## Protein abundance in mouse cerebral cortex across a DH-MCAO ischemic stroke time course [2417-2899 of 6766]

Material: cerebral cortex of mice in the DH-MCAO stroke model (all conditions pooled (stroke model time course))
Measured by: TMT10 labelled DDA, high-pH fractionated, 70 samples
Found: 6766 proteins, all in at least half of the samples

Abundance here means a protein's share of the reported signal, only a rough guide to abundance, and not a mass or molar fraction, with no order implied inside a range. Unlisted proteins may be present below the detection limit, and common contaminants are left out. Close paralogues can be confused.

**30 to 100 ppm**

| Gene name | Name |
| --- | --- |
| Abcf2 | ATP-binding cassette sub-family F member 2 |
| Abhd11 | sn-1-specific diacylglycerol lipase ABHD11 |
| Abhd14b | Putative protein-lysine deacylase ABHD14B |
| Acot11 | Acyl-coenzyme A thioesterase 11 |
| Adissp | Adipose-secreted signaling protein |
| Afm | Afamin |
| Aftph | Aftiphilin |
| Agfg2 | Arf-GAP domain and FG repeat-containing protein 2 |
| Agk | Acylglycerol kinase, mitochondrial |
| Ago1 | Protein argonaute-1 |
| Agpat3 | 1-acyl-sn-glycerol-3-phosphate acyltransferase gamma |
| Akap8 | A-kinase anchor protein 8 |
| Akt1s1 | Proline-rich AKT1 substrate 1 |
| Aldh1a2 | Retinal dehydrogenase 2 |
| Amer2 | APC membrane recruitment protein 2 |
| Anapc1 | Anaphase-promoting complex subunit 1 |
| Ank1 | Ankyrin-1 |
| Ankrd17 | Ankyrin repeat domain-containing protein 17 |
| Anp32b | Acidic leucine-rich nuclear phosphoprotein 32 family member B |
| Anpep | Aminopeptidase N |
| Ap3s1 | AP-3 complex subunit sigma-1 |
| Arfgef3 | Brefeldin A-inhibited guanine nucleotide-exchange protein 3 |
| Arglu1 | Arginine and glutamate-rich protein 1 |
| Arhgap21 | Rho GTPase-activating protein 21 |
| Arhgap23 | Rho GTPase-activating protein 23 |
| Arhgap25 | Rho GTPase-activating protein 25 |
| Arhgef12 | Rho guanine nucleotide exchange factor 12 |
| Arid1a | AT-rich interactive domain-containing protein 1A |
| Armc1 | Armadillo repeat-containing protein 1 |
| Armc6 | Armadillo repeat-containing protein 6 |
| Atg16l1 | Autophagy-related protein 16-1 |
| Atp5mf | ATP synthase F(0) complex subunit f, mitochondrial |
| Atp5mg | ATP synthase F(0) complex subunit g, mitochondrial |
| Atp5mj | ATP synthase F(0) complex subunit j, mitochondrial |
| B2m | Beta-2-microglobulin |
| Babam2 | BRISC and BRCA1-A complex member 2 |
| Bag4 | BAG family molecular chaperone regulator 4 |
| Bcap31 | B-cell receptor-associated protein 31 |
| Bckdhb | 2-oxoisovalerate dehydrogenase subunit beta, mitochondrial |
| Bola3 | BolA-like protein 3 |
| Brcc3 | Lys-63-specific deubiquitinase BRCC36 |
| C5 | Complement C5 |
| Ca4 | Carbonic anhydrase 4 |
| Cacnb3 | Voltage-dependent L-type calcium channel subunit beta-3 |
| Camk1 | Calcium/calmodulin-dependent protein kinase type 1 |
| Camsap3 | Calmodulin-regulated spectrin-associated protein 3 |
| Capg | Macrophage-capping protein |
| Carhsp1 | Calcium-regulated heat stable protein 1 |
| Casp3 | Caspase-3 |
| Cbr4 | 3-oxoacyl-[acyl-carrier-protein] reductase |
| Ccdc22 | Coiled-coil domain-containing protein 22 |
| Ccdc92 | Coiled-coil domain-containing protein 92 |
| Ccdc93 | Coiled-coil domain-containing protein 93 |
| Ccs | Copper chaperone for superoxide dismutase |
| Cd200 | OX-2 membrane glycoprotein |
| Cd81 | CD81 antigen |
| Cdh13 | Cadherin-13 |
| Cdh2 | Cadherin-2 |
| Cdk11b | Cyclin-dependent kinase 11B |
| Cdk14 | Cyclin-dependent kinase 14 |
| Cdkn1b | Cyclin-dependent kinase inhibitor 1B |
| Celf1 | CUGBP Elav-like family member 1 |
| Cep290 | Centrosomal protein of 290 kDa |
| Cert1 | Ceramide transfer protein |
| Chga | Chromogranin-A |
| Chmp1a | Charged multivesicular body protein 1a |
| Chmp1b1 | Charged multivesicular body protein 1B1 |
| Chmp7 | Charged multivesicular body protein 7 |
| Cisd3 | CDGSH iron-sulfur domain-containing protein 3, mitochondrial |
| Clec16a | Protein CLEC16A |
| Clpb | Mitochondrial disaggregase |
| Cnot1 | CCR4-NOT transcription complex subunit 1 |
| Cnot3 | CCR4-NOT transcription complex subunit 3 |
| Cntfr | Ciliary neurotrophic factor receptor subunit alpha |
| Coasy | Bifunctional coenzyme A synthase |
| Commd3 | COMM domain-containing protein 3 |
| Comt | Catechol O-methyltransferase |
| Cops8 | COP9 signalosome complex subunit 8 |
| Copz1 | Coatomer subunit zeta-1 |
| Cox17 | Cytochrome c oxidase copper chaperone |
| Cox7c | Cytochrome c oxidase subunit 7C, mitochondrial |
| Cpd | Carboxypeptidase D |
| Cplx3 | Complexin-3 |
| Cpne3 | Copine-3 |
| Cpne4 | Copine-4 |
| Cpt2 | Carnitine O-palmitoyltransferase 2, mitochondrial |
| Crbn | Protein cereblon |
| Crebbp | Histone lysine acetyltransferase CREBBP |
| Creld2 | Protein disulfide isomerase Creld2 |
| Crip1 | Cysteine-rich protein 1 |
| Csk | Tyrosine-protein kinase CSK |
| Csnk1a1 | Casein kinase I isoform alpha |
| Cspg4 | Chondroitin sulfate proteoglycan 4 |
| Ctss | Cathepsin S |
| Cul4a | Cullin-4A |
| Cutc | Copper homeostasis protein cutC homolog |
| Cwf19l1 | CWF19-like protein 1 |
| Cyb5a | Cytochrome b5 |
| Cyb5b | Cytochrome b5 type B |
| Cyld | Ubiquitin carboxyl-terminal hydrolase CYLD |
| Dars2 | Aspartate--tRNA ligase, mitochondrial |
| Dcaf7 | DDB1- and CUL4-associated factor 7 |
| Dcaf8 | DDB1- and CUL4-associated factor 8 |
| Dctn5 | Dynactin subunit 5 |
| Dctn6 | Dynactin subunit 6 |
| Dcun1d2 | DCN1-like protein 2 |
| Dgkg | Diacylglycerol kinase gamma |
| Dhrs4 | Dehydrogenase/reductase SDR family member 4 |
| Diaph1 | Protein diaphanous homolog 1 |
| Diaph2 | Protein diaphanous homolog 2 |
| Dlgap1 | Disks large-associated protein 1 |
| Dlgap3 | Disks large-associated protein 3 |
| Dnajc11 | DnaJ homolog subfamily C member 11 |
| Dock9 | Dedicator of cytokinesis protein 9 |
| Dpy30 | Protein dpy-30 homolog |
| Drg1 | Developmentally-regulated GTP-binding protein 1 |
| Dtymk | Thymidylate kinase |
| Dus3l | tRNA-dihydrouridine(47) synthase [NAD(P)(+)]-like |
| Eefsec | Selenocysteine-specific elongation factor |
| Efl1 | Elongation factor-like GTPase 1 |
| Egfr | Epidermal growth factor receptor |
| Eif2b1 | Translation initiation factor eIF2B subunit alpha |
| Eif2b2 | Translation initiation factor eIF2B subunit beta |
| Elac2 | Zinc phosphodiesterase ELAC protein 2 |
| Elavl3 | ELAV-like protein 3 |
| Elp4 | Elongator complex protein 4 |
| Emc1 | ER membrane protein complex subunit 1 |
| Emc8 | ER membrane protein complex subunit 8 |
| Eny2 | Transcription and mRNA export factor ENY2 |
| Erap1 | Endoplasmic reticulum aminopeptidase 1 |
| Ergic1 | Endoplasmic reticulum-Golgi intermediate compartment protein 1 |
| Exoc5 | Exocyst complex component 5 |
| Fam120c | Constitutive coactivator of PPAR-gamma-like protein 2 |
| Fau | Ubiquitin-like FUBI-ribosomal protein eS30 fusion protein |
| Fbxo41 | F-box only protein 41 |
| Fgf1 | Fibroblast growth factor 1 |
| Flnc | Filamin-C |
| Fmnl1 | Formin-like protein 1 |
| Fnbp1l | Formin-binding protein 1-like |
| Frrs1l | DOMON domain-containing protein FRRS1L |
| G3bp1 | Ras GTPase-activating protein-binding protein 1 |
| Gabbr1 | Gamma-aminobutyric acid type B receptor subunit 1 |
| Gabbr2 | Gamma-aminobutyric acid type B receptor subunit 2 |
| Gale | UDP-glucose 4-epimerase |
| Gatad2b | Transcriptional repressor p66-beta |
| Gatd1 | Glutamine amidotransferase-like class 1 domain-containing protein 1 |
| Gba2 | Non-lysosomal glucosylceramidase |
| Gcsh | Glycine cleavage system H protein, mitochondrial |
| Gdpgp1 | GDP-D-glucose phosphorylase 1 |
| Gfer | FAD-linked sulfhydryl oxidase ALR |
| Ggt7 | Glutathione hydrolase 7 |
| Gja1 | Gap junction alpha-1 protein |
| Gmppa | Mannose-1-phosphate guanylyltransferase regulatory subunit alpha |
| Gnb4 | Guanine nucleotide-binding protein subunit beta-4 |
| Gng13 | Guanine nucleotide-binding protein G(I)/G(S)/G(O) subunit gamma-13 |
| Gng7 | Guanine nucleotide-binding protein G(I)/G(S)/G(O) subunit gamma-7 |
| Golga2 | Golgin subfamily A member 2 |
| Golga4 | Golgin subfamily A member 4 |
| Gopc | Golgi-associated PDZ and coiled-coil motif-containing protein |
| Gpc1 | Glypican-1 |
| Gpt2 | Alanine aminotransferase 2 |
| Gria3 | Glutamate receptor 3 |
| Grin1 | Glutamate receptor ionotropic, NMDA 1 |
| Grin2b | Glutamate receptor ionotropic, NMDA 2B |
| Grm5 | Metabotropic glutamate receptor 5 |
| Gstm2 | Glutathione S-transferase Mu 2 |
| H1-0 | Histone H1.0 |
| Hacd3 | Very-long-chain (3R)-3-hydroxyacyl-CoA dehydratase 3 |
| Hars2 | Histidine--tRNA ligase, mitochondrial |
| Hdac4 | Histone deacetylase 4 |
| Hectd1 | E3 ubiquitin-protein ligase HECTD1 |
| Hexim1 | Protein HEXIM1 |
| Hmbs | Porphobilinogen deaminase |
| Hsbp1 | Heat shock factor-binding protein 1 |
| Hypk | Huntingtin-interacting protein K |
| Iba57 | Iron-sulfur cluster assembly factor IBA57, mitochondrial |
| Ifit3 | Interferon-induced protein with tetratricopeptide repeats 3 |
| Igkc | Immunoglobulin kappa constant |
| Ik | Protein Red |
| Impdh1 | Inosine-5'-monophosphate dehydrogenase 1 |
| Inhca | Inhibitor of carbonic anhydrase |
| Inmt | Indolethylamine N-methyltransferase |
| Inpp5d | Phosphatidylinositol 3,4,5-trisphosphate 5-phosphatase 1 |
| Ipo4 | Importin-4 |
| Irf2bpl | Probable E3 ubiquitin-protein ligase IRF2BPL |
| Itih1 | Inter-alpha-trypsin inhibitor heavy chain H1 |
| Itih2 | Inter-alpha-trypsin inhibitor heavy chain H2 |
| Katnb1 | Katanin p80 WD40 repeat-containing subunit B1 |
| Kif5a | Kinesin heavy chain isoform 5A |
| Kifap3 | Kinesin-associated protein 3 |
| Kifbp | KIF-binding protein |
| Kpna1 | Importin subunit alpha-5 |
| Kras | GTPase KRas |
| Kyat1 | Kynurenine--oxoglutarate transaminase 1 |
| Lamp1 | Lysosome-associated membrane glycoprotein 1 |
| Larp7 | La-related protein 7 |
| Lgals3 | Galectin-3 |
| Lgi3 | Leucine-rich repeat LGI family member 3 |
| Lgmn | Legumain |
| Lmcd1 | LIM and cysteine-rich domains protein 1 |
| Lnpep | Leucyl-cystinyl aminopeptidase |
| Lnpk | Endoplasmic reticulum junction formation protein lunapark |
| Lrrc7 | Leucine-rich repeat-containing protein 7 |
| Lrrfip2 | Leucine-rich repeat flightless-interacting protein 2 |
| Lsm14a | Protein LSM14 homolog A |
| Lsm2 | U6 snRNA-associated Sm-like protein LSm2 |
| Lsm4 | U6 snRNA-associated Sm-like protein LSm4 |
| Lsm7 | U6 snRNA-associated Sm-like protein LSm7 |
| Lsm8 | U6 snRNA-associated Sm-like protein LSm8 |
| Lysmd2 | LysM and putative peptidoglycan-binding domain-containing protein 2 |
| Lyz2 | Lysozyme C-2 |
| M6pr | Cation-dependent mannose-6-phosphate receptor |
| Macroh2a1 | Core histone macro-H2A.1 |
| Mag | Myelin-associated glycoprotein |
| Magohb/Magoh | Protein mago nashi homolog 2 |
| Man2b1 | Lysosomal alpha-mannosidase |
| Map1lc3b | Microtubule-associated protein 1 light chain 3 beta |
| Map2k2 | Dual specificity mitogen-activated protein kinase kinase 2 |
| Map7 | Ensconsin |
| Map9 | Microtubule-associated protein 9 |
| Mapk9 | Mitogen-activated protein kinase 9 |
| Mef2c | Myocyte-specific enhancer factor 2C |
| Memo1 | Protein MEMO1 |
| Metap2 | Methionine aminopeptidase 2 |
| Mettl26 | Methyltransferase-like 26 |
| Mien1 | Migration and invasion enhancer 1 |
| Mix23 | Protein MIX23 |
| Mmab | Corrinoid adenosyltransferase MMAB |
| Mocos | Molybdenum cofactor sulfurase |
| Mocs3 | Adenylyltransferase and sulfurtransferase MOCS3 |
| Mpc1 | Mitochondrial pyruvate carrier 1 |
| Mri1 | Methylthioribose-1-phosphate isomerase |
| Mrpl15 | Large ribosomal subunit protein uL15m |
| Mrpl39 | Large ribosomal subunit protein mL39 |
| Mrpl41 | Large ribosomal subunit protein mL41 |
| Mrpl45 | Large ribosomal subunit protein mL45 |
| Mrps15 | Small ribosomal subunit protein uS15m |
| Mrps22 | Small ribosomal subunit protein mS22 |
| Mrps23 | Small ribosomal subunit protein mS23 |
| Mrps26 | Small ribosomal subunit protein mS26 |
| Mrps27 | Small ribosomal subunit protein mS27 |
| Mrps35 | Small ribosomal subunit protein mS35 |
| Msi2 | RNA-binding protein Musashi homolog 2 |
| Mt1 | Metallothionein-1 |
| Mt2 | Metallothionein-2 |
| Mta1 | Metastasis-associated protein MTA1 |
| Mtcl1 | Microtubule cross-linking factor 1 |
| Mtmr12 | Myotubularin-related protein 12 |
| Mtmr9 | Myotubularin-related protein 9 |
| Mtrex | Exosome RNA helicase MTR4 |
| Mtx1 | Metaxin-1 |
| Mvp | Major vault protein |
| Myl3 | Myosin light chain 3 |
| Naa25 | N-alpha-acetyltransferase 25, NatB auxiliary subunit |
| Nap1l5 | Nucleosome assembly protein 1-like 5 |
| Ncoa5 | Nuclear receptor coactivator 5 |
| Ndel1 | Nuclear distribution protein nudE-like 1 |
| Ndufaf5 | Arginine-hydroxylase NDUFAF5, mitochondrial |
| Ndufb3 | NADH dehydrogenase [ubiquinone] 1 beta subcomplex subunit 3 |
| Nemf | Ribosome quality control complex subunit NEMF |
| Neo1 | Neogenin |
| Npepl1 | Probable aminopeptidase NPEPL1 |
| Nsmf | NMDA receptor synaptonuclear signaling and neuronal migration factor |
| Nt5c3b | 7-methylguanosine phosphate-specific 5'-nucleotidase |
| Nucb2 | Nucleobindin-2 |
| Nudcd2 | NudC domain-containing protein 2 |
| Nudt16 | U8 snoRNA-decapping enzyme |
| Nudt5 | ADP-sugar pyrophosphatase |
| Nufip2 | FMR1-interacting protein NUFIP2 |
| Nup93 | Nuclear pore complex protein Nup93 |
| Ogfr | Opioid growth factor receptor |
| Orm1 | Alpha-1-acid glycoprotein 1 |
| Osbpl2 | Oxysterol-binding protein-related protein 2 |
| Osbpl6 | Oxysterol-binding protein-related protein 6 |
| Osgep | tRNA N6-adenosine threonylcarbamoyltransferase |
| Oxsm | 3-oxoacyl-[acyl-carrier-protein] synthase, mitochondrial |
| P03987 | Ig gamma-3 chain C region |
| P2ry12 | P2Y purinoceptor 12 |
| Palmd | Palmdelphin |
| Pam | Peptidyl-glycine alpha-amidating monooxygenase |
| Paox | Peroxisomal N(1)-acetyl-spermine/spermidine oxidase |
| Parp1 | Poly [ADP-ribose] polymerase 1 |
| Pcbd2 | Pterin-4-alpha-carbinolamine dehydratase 2 |
| Pcsk2 | Neuroendocrine convertase 2 |
| Pcyox1l | Prenylcysteine oxidase 1-like |
| Pdcd10 | Programmed cell death protein 10 |
| Pde12 | 2',5'-phosphodiesterase 12 |
| Pde4a | 3',5'-cyclic-AMP phosphodiesterase 4A |
| Pelo | Protein pelota homolog |
| Pgam2 | Phosphoglycerate mutase 2 |
| Pik3c3 | Phosphatidylinositol 3-kinase catalytic subunit type 3 |
| Pin4 | Peptidyl-prolyl cis-trans isomerase NIMA-interacting 4 |
| Pla2g15 | Lysosomal phospholipase A and acyltransferase |
| Pla2g7 | Platelet-activating factor acetylhydrolase |
| Plpp3 | Phospholipid phosphatase 3 |
| Plppr4 | Phospholipid phosphatase-related protein type 4 |
| Plxnb2 | Plexin-B2 |
| Pnkp | Bifunctional polynucleotide phosphatase/kinase |
| Pnn | Pinin |
| Poglut1 | Protein O-glucosyltransferase 1 |
| Poldip2 | Polymerase delta-interacting protein 2 |
| Ppil4 | Peptidyl-prolyl cis-trans isomerase-like 4 |
| Ppp1cc | Serine/threonine-protein phosphatase PP1-gamma catalytic subunit |
| Ppp1r12c | Protein phosphatase 1 regulatory subunit 12C |
| Ppp1r14a | Protein phosphatase 1 regulatory subunit 14A |
| Ppp1r1a | Protein phosphatase 1 regulatory subunit 1A |
| Ppp1r8 | Nuclear inhibitor of protein phosphatase 1 |
| Ppp2r5a | Serine/threonine-protein phosphatase 2A 56 kDa regulatory subunit alpha isoform |
| Ppp2r5c | Serine/threonine-protein phosphatase 2A 56 kDa regulatory subunit gamma isoform |
| Ppp4r3a | Serine/threonine-protein phosphatase 4 regulatory subunit 3A |
| Ppp6r2 | Serine/threonine-protein phosphatase 6 regulatory subunit 2 |
| Pqbp1 | Polyglutamine-binding protein 1 |
| Prcp | Lysosomal Pro-X carboxypeptidase |
| Prkra | Interferon-inducible double-stranded RNA-dependent protein kinase activator A |
| Prodh | Proline dehydrogenase 1, mitochondrial |
| Prpf31 | U4/U6 small nuclear ribonucleoprotein Prp31 |
| Prpf4 | U4/U6 small nuclear ribonucleoprotein Prp4 |
| Prpf6 | Pre-mRNA-processing factor 6 |
| Prrc1 | Protein PRRC1 |
| Prrt3 | Proline-rich transmembrane protein 3 |
| Prxl2b | Prostamide/prostaglandin F synthase |
| Psd | PH and SEC7 domain-containing protein 1 |
| Psme2 | Proteasome activator complex subunit 2 |
| Psme3ip1 | PSME3-interacting protein |
| Ptbp1 | Polypyrimidine tract-binding protein 1 |
| Ptpn6 | Tyrosine-protein phosphatase non-receptor type 6 |
| Pts | 6-pyruvoyl tetrahydrobiopterin synthase |
| Pum1 | Pumilio homolog 1 |
| Pxn | Paxillin |
| Pycr2 | Pyrroline-5-carboxylate reductase 2 |
| Q3TQI7 | Splicing factor C9orf78 homolog |
| Q8C3W1 | Uncharacterized protein C1orf198 homolog |
| Q9D9H8 | Mitochondrial protein C2orf69 homolog |
| Qrsl1 | Glutamyl-tRNA(Gln) amidotransferase subunit A, mitochondrial |
| R3hdm2 | R3H domain-containing protein 2 |
| Rab31 | Ras-related protein Rab-31 |
| Rab4a | Ras-related protein Rab-4A |
| Rab5b | Ras-related protein Rab-5B |
| Rabep2 | Rab GTPase-binding effector protein 2 |
| Rae1 | mRNA export factor |
| Rap2a | Ras-related protein Rap-2a |
| Rapgef4 | Rap guanine nucleotide exchange factor 4 |
| Rbm17 | Splicing factor 45 |
| Rdh14 | Retinol dehydrogenase 14 |
| Reep2 | Receptor expression-enhancing protein 2 |
| Reps2 | RalBP1-associated Eps domain-containing protein 2 |
| Rgs10 | Regulator of G-protein signaling 10 |
| Rgs14 | Regulator of G-protein signaling 14 |
| Rhot1 | Mitochondrial Rho GTPase 1 |
| Rilpl1 | RILP-like protein 1 |
| Rimbp2 | RIMS-binding protein 2 |
| Rims3 | Regulating synaptic membrane exocytosis protein 3 |
| Rlbp1 | Retinaldehyde-binding protein 1 |
| Rmdn3 | Regulator of microtubule dynamics protein 3 |
| Rnf14 | E3 ubiquitin-protein ligase RNF14 |
| Rnf20 | E3 ubiquitin-protein ligase BRE1A |
| Rnf40 | E3 ubiquitin-protein ligase BRE1B |
| Rpl37 | Large ribosomal subunit protein eL37 |
| Rplp1 | Large ribosomal subunit protein P1 |
| Rprd1b | Regulation of nuclear pre-mRNA domain-containing protein 1B |
| Rps20 | Small ribosomal subunit protein uS10 |
| Rps6kb1 | Ribosomal protein S6 kinase beta-1 |
| Rraga | Ras-related GTP-binding protein A |
| Rras2 | Ras-related protein R-Ras2 |
| Rwdd1 | RWD domain-containing protein 1 |
| S100a11 | Protein S100-A11 |
| S100b | Protein S100-B |
| Sacs | Sacsin |
| Sar1b | Small COPII coat GTPase SAR1B |
| Satb1 | DNA-binding protein SATB1 |
| Scfd1 | Sec1 family domain-containing protein 1 |
| Scg5 | Neuroendocrine protein 7B2 |
| Scn1b | Sodium channel regulatory subunit beta-1 |
| Scn9a | Sodium channel protein type 9 subunit alpha |
| Scrg1 | Scrapie-responsive protein 1 |
| Scrn2 | Secernin-2 |
| Sdcbp | Syntenin-1 |
| Sdf4 | 45 kDa calcium-binding protein |
| Selenof | Selenoprotein F |
| Sepsecs | O-phosphoseryl-tRNA(Sec) selenium transferase |
| Serpina1b | Alpha-1-antitrypsin 1-2 |
| Serpinb8 | Serpin B8 |
| Serpine2 | Glia-derived nexin |
| Setd3 | Actin-histidine N-methyltransferase |
| Shfl | Shiftless antiviral inhibitor of ribosomal frameshifting protein homolog |
| Slc12a2 | Solute carrier family 12 member 2 |
| Slc25a18 | Mitochondrial glutamate carrier 2 |
| Slc25a23 | Mitochondrial adenyl nucleotide antiporter SLC25A23 |
| Slc2a1 | Solute carrier family 2, facilitated glucose transporter member 1 |
| Slc39a10 | Zinc transporter ZIP10 |
| Slc6a17 | Sodium-dependent neutral amino acid transporter SLC6A17 |
| Slc7a8 | Large neutral amino acids transporter small subunit 2 |
| Slmap | Sarcolemmal membrane-associated protein |
| Sltm | SAFB-like transcription modulator |
| Smap | Small acidic protein |
| Smarce1 | SWI/SNF-related matrix-associated actin-dependent regulator of chromatin subfamily E member 1 |
| Smpd1 | Sphingomyelin phosphodiesterase |
| Smyd5 | Protein-lysine N-trimethyltransferase SMYD5 |
| Sncg | Gamma-synuclein |
| Snrnp40 | U5 small nuclear ribonucleoprotein 40 kDa protein |
| Snrpc | U1 small nuclear ribonucleoprotein C |
| Snrpe | Small nuclear ribonucleoprotein E |
| Snrpg | Small nuclear ribonucleoprotein G |
| Snx16 | Sorting nexin-16 |
| Spart | Spartin |
| Spin1 | Spindlin-1 |
| Sqstm1 | Sequestosome-1 |
| Sra1 | Steroid receptor RNA activator 1 |
| Srp14 | Signal recognition particle 14 kDa protein |
| Stat1 | Signal transducer and activator of transcription 1 |
| Stk39 | STE20/SPS1-related proline-alanine-rich protein kinase |
| Stmn3 | Stathmin-3 |
| Stoml2 | Stomatin-like protein 2, mitochondrial |
| Strbp | Spermatid perinuclear RNA-binding protein |
| Strip1 | Striatin-interacting protein 1 |
| Stx6 | Syntaxin-6 |
| Sugp2 | SURP and G-patch domain-containing protein 2 |
| Suox | Sulfite oxidase, mitochondrial |
| Syap1 | Synapse-associated protein 1 |
| Syn3 | Synapsin-3 |
| Syne1 | Nesprin-1 |
| Synpr | Synaptoporin |
| Syt2 | Synaptotagmin-2 |
| Tango2 | Transport and Golgi organization 2 homolog |
| Tars2 | Threonine--tRNA ligase, mitochondrial |
| Tax1bp1 | Tax1-binding protein 1 homolog |
| Tbcc | Tubulin-specific chaperone C |
| Tbr1 | T-box brain protein 1 |
| Tecr | Very-long-chain enoyl-CoA reductase |
| Tfrc | Transferrin receptor protein 1 |
| Th | Tyrosine 3-monooxygenase |
| Thbs4 | Thrombospondin-4 |
| Thtpa | Thiamine-triphosphatase |
| Timm50 | Mitochondrial import inner membrane translocase subunit TIM50 |
| Timm8b | Mitochondrial import inner membrane translocase subunit Tim8 B |
| Tjp2 | Tight junction protein 2 |
| Tkfc | Triokinase/FMN cyclase |
| Tmed10 | Transmembrane emp24 domain-containing protein 10 |
| Tmem65 | Transmembrane protein 65 |
| Tmpo | Lamina-associated polypeptide 2, isoforms beta/delta/epsilon/gamma |
| Tnpo3 | Transportin-3 |
| Tom1 | Target of Myb1 membrane trafficking protein |
| Tra2a | Transformer-2 protein homolog alpha |
| Trappc10 | Trafficking protein particle complex subunit 10 |
| Trappc12 | Trafficking protein particle complex subunit 12 |
| Trim46 | Tripartite motif-containing protein 46 |
| Trmt6 | tRNA (adenine(58)-N(1))-methyltransferase non-catalytic subunit TRM6 |
| Tspan2 | Tetraspanin-2 |
| Ttc19 | Tetratricopeptide repeat protein 19, mitochondrial |
| Ttc9b | Tetratricopeptide repeat protein 9B |
| Ttn | Titin |
| Txn2 | Thioredoxin, mitochondrial |
| U2surp | U2 snRNP-associated SURP motif-containing protein |
| Ube2h | Ubiquitin-conjugating enzyme E2 H |
| Ube4a | Ubiquitin conjugation factor E4 A |
| Ubxn7 | UBX domain-containing protein 7 |
| Uck1 | Uridine-cytidine kinase 1 |
| Uckl1 | Uridine-cytidine kinase-like 1 |
| Uqcr10 | Cytochrome b-c1 complex subunit 9 |
| Uqcrh | Cytochrome b-c1 complex subunit 6, mitochondrial |
| Usp10 | Ubiquitin carboxyl-terminal hydrolase 10 |
| Vcam1 | Vascular cell adhesion protein 1 |
| Vipas39 | Spermatogenesis-defective protein 39 homolog |
| Vps11 | Vacuolar protein sorting-associated protein 11 homolog |
| Vps13a | Intermembrane lipid transfer protein VPS13A |
| Vps28 | Vacuolar protein sorting-associated protein 28 homolog |
| Vps33a | Vacuolar protein sorting-associated protein 33A |
| Wasf2 | Actin-binding protein WASF2 |
| Wasf3 | Actin-binding protein WASF3 |
| Washc5 | WASH complex subunit 5 |
| Wdfy3 | WD repeat and FYVE domain-containing protein 3 |
| Wdr12 | Ribosome biogenesis protein WDR12 |
| Wdr45b | WD repeat domain phosphoinositide-interacting protein 3 |
| Wdr5 | WD repeat-containing protein 5 |
| Wdr77 | Methylosome protein WDR77 |
| Wfs1 | Wolframin |
| Wipi2 | WD repeat domain phosphoinositide-interacting protein 2 |
| Wnk1 | Serine/threonine-protein kinase WNK1 |
| Wrnip1 | ATPase WRNIP1 |
| Xrn2 | 5'-3' exoribonuclease 2 |
| Ythdf3 | YTH domain-containing family protein 3 |
| Zfyve1 | Zinc finger FYVE domain-containing protein 1 |
| Zyg11b | Protein zyg-11 homolog B |